## gpaa1, GPI-anchor transamidase component GPAA1, Danio rerio

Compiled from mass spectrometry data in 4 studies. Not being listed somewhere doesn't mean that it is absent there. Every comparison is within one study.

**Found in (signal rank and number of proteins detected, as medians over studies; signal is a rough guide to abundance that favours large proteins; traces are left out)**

• PAC2 cells — #2800 of 6400 (1 study)
• sperm — #2800 of 4700 (1 study)
• larva — #3600 of 6000 (1 study)
• embryo — #4400 of 7700 (1 study)

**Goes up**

• day 28 (late stationary phase) vs day 4 (early exponential phase), in zebrafish PAC2 embryonic cell line cultured cells: 1.5-fold (n=3)